Protein phosphatase 6, regulatory subunit 2a (ppp6r2a) in Danio rerio

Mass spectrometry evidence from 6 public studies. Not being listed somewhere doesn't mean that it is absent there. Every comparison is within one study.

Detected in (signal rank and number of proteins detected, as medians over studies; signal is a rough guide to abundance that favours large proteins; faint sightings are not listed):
sperm [no. 250 of 4700 (1 study)]
atrium [no. 1800 of 5300 (1 study)]
gastrointestinal tract [no. 1100 of 1700 (1 study)]
ventricle [no. 1800 of 5000 (1 study)]
larva [no. 2100 of 6000 (1 study)]
liver [no. 2400 of 5200 (1 study)]
larval trunk [no. 2700 of 6800 (1 study)]